Title: Cer 18:0;O3/22:1

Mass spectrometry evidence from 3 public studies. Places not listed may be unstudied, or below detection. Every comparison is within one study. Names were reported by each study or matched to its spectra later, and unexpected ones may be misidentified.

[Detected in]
* epididymal adipose tissue (Mus musculus)  1 study
* liver (Mus musculus)  1 study
* skeletal muscle (Mus musculus)  1 study

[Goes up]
* lauric acid-rich diet vs normal chow, both with vehicle [plasma of female mice with experimental autoimmune encephalomyelitis]: 3.4x (n=9)
* aged (112 weeks) vs young (8 weeks) [femoral muscle of male C57BL/6J mice]: 6x (n=5)